Caenorhabditis elegans fem-1 (Sex-determining protein fem-1) [P17221]

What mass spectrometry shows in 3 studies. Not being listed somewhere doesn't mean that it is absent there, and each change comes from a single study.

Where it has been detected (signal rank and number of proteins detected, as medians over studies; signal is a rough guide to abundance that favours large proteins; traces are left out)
* L4 larva: #3600 of 6000 (1 study)

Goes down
* insoluble protein aggregates from Caenorhabditis elegans | day 6 vs day 0, wild type | 1.8-fold (n=3)
* whole adult Caenorhabditis elegans worms fed E. coli HT115 | adult day 12 vs adult day 2, both control RNAi | 2.4-fold (n=5)